**HHF1 – Histone H4 in Saccharomyces cerevisiae [P02309]**

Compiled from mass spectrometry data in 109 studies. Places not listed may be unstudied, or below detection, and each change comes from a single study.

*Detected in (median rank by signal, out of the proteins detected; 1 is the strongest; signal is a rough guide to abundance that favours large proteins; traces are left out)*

meiotic cells — #130 of 2600 (1 study)
cultured cells — #200 of 2800 (92 studies, middle half 140 to 350)
colonies — #460 of 2500 (1 study)
yeast bread (Triticum aestivum with Saccharomyces cerevisiae) — #590 of 1400 (1 study)

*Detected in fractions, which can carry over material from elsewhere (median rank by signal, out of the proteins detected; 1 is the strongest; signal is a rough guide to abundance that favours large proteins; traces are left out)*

cultured cells, nucleus — #10 of 3400 (2 studies, 6 to 13)
cultured cells, chromatin — #36 of 4300 (2 studies, 20 to 53)
cultured cells, pellet fraction (high molecular weight complexes) — #24 of 830 (1 study)
cultured cells, 24,000 g pellet — #87 of 3400 (1 study)
cultured cells, 3,000 g pellet — #100 of 3900 (1 study)
cultured cells, 1,000 g pellet — #100 of 3900 (1 study)
cultured cells, 78,000 g pellet — #96 of 2800 (1 study)
cultured cells, 6,000 g pellet — #120 of 4000 (1 study)
cultured cells, 12,000 g pellet — #120 of 3600 (1 study)
cultured cells, vacuolar membrane — #120 of 2600 (1 study)
cultured cells, mitochondria — #140 of 2800 (5 studies, 21 to 220)
cultured cells, soluble fraction — #200 of 2700 (3 studies, 140 to 520)
cultured cells, carbonate-washed membranes — #220 of 2900 (1 study)
cultured cells, cytosol — #230 of 2600 (1 study)
cultured cells, size-exclusion fraction 5 (high molecular weight) — #120 of 610 (1 study)
cultured cells, insoluble fraction — #280 of 3000 (2 studies, 97 to 470)
cultured cells, size-exclusion fraction 6 (high molecular weight) — #130 of 580 (1 study)
cultured cells, crude membranes — #430 of 3500 (1 study)
cultured cells, ribosomes — #400 of 1900 (1 study)
cultured cells, ER membranes, Elo3 immunoisolation — #470 of 2100 (1 study)
cultured cells, ER membranes, Rtn1 immunoisolation — #550 of 2300 (1 study)

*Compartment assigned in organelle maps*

nucleus — yeast cells

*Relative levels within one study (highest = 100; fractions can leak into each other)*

fractions of cultured cells: carbonate-washed membranes 100, crude membranes 56, whole 37, ER membranes, Rtn1 immunoisolation 34
fractions of cultured cells: 100 kDa filter retentate 100, 30 kDa filter retentate 4
fractions of cultured cells: 78,000 g pellet 100, 24,000 g pellet 75, 1,000 g pellet 42, 3,000 g pellet 42, down to cytosol 19

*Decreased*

soluble fraction of Saccharomyces cerevisiae cultures | 37 °C for 30 min then recovery at 25 °C vs 25 °C | 1.7x (n=3)
chromatin fraction of alpha-factor G1-arrested Saccharomyces cerevisiae cells | Zeocin vs untreated, in wild-type cells | 3.5x (n=3)
NP-40-soluble fraction of Saccharomyces cerevisiae cells | Q97-GFP vs Q25-GFP expression for 4.5 h in GAL-Mia40 cells | 1.6x (n=3)
Saccharomyces cerevisiae cells | 42 °C for 60 min vs 25 °C, wild type | 1.5x (n=3)
Saccharomyces cerevisiae cells | 37 °C for 60 min vs 25 °C, Hsf1-depleted Msn2/4-deleted cells | 1.5x (n=3)
sucrose gradient fractions of formaldehyde-crosslinked cytoplasmic extracts from Saccharomyces cerevisiae BY4741 cells | 0.45 mM H2O2 (15 min) vs untreated, monosome fraction | 3.9x (n=4)
Saccharomyces cerevisiae cells | ethanol vs glucose as carbon source, wild type | 1.8x (n=4)

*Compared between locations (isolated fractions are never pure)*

high-speed sedimentation fractions of cross-linked lysate of Saccharomyces cerevisiae cells expressing Myc-tagged Tpk3 | pellet vs supernatant fraction, unstressed | 3.5x higher (n=3)
Saccharomyces cerevisiae cells expressing Elo3 bait grown in SCD complete medium | Elo3-isolated ER membranes vs whole cell lysate | 3.1x higher (n=3)
Saccharomyces cerevisiae cells expressing Rtn1 bait grown in SCD complete medium | Rtn1-isolated ER membranes vs whole cell lysate | 2.8x higher (n=3)